# Serum metabolites in human colorectal cancer patients compared with patients with colorectal polyps

Fasting serum from people with colorectal cancer was compared with serum from people found at colonoscopy to have bowel polyps, which are possible precursors of cancer. Polar metabolites from central carbon, amino acid, nucleotide and other pathways were measured by targeted hydrophilic-interaction LC-MS/MS on a triple quadrupole instrument. The aim was to tell cancer apart from benign or premalignant disease using a blood test.

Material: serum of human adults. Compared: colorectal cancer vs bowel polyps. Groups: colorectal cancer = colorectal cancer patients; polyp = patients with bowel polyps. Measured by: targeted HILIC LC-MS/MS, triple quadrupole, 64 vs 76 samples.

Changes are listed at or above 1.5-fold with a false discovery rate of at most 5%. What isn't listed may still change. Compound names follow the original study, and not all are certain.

Of 112 compounds compared, 2 were higher and none lower in “colorectal cancer” than in “polyp”.

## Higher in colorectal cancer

| Name | Factor | Replicates agreeing |
| --- | --- | --- |
| Glycochenodeoxycholic acid | 2.6× | 49/64 |
| Glycocholic acid | 2.3× | 57/64 |

Glycochenodeoxycholic and glycocholic acid, two glycine-conjugated primary bile acids, are higher in cancer than in polyp patients. Circulating bile acids are strongly skewed between individuals and depend on liver and biliary function. Part of the difference may therefore come from a subset of patients, for example those with liver involvement.